# ATP13A1 – Cation-transporting ATPase in Canis lupus

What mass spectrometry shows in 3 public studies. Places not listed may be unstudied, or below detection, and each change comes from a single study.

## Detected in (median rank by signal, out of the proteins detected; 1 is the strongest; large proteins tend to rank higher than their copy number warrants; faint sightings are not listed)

- endothelial colony-forming cells; rank 1700 of 7200 (1 study)

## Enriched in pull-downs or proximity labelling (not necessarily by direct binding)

- streptavidin pull-downs from canine MDCK cells stably expressing OSBP-TurboID-HA vs streptavidin pull-downs from wild-type canine MDCK cells without TurboID; OSBP-TurboID vs wild-type cells without TurboID: quantified only in DMSO (n=3)
- anti-GFP pull-downs from MDCK-C7 cells expressing tagged human claudins or GFP; claudin 18.1 pull-down vs GFP alone: 2× (n=4)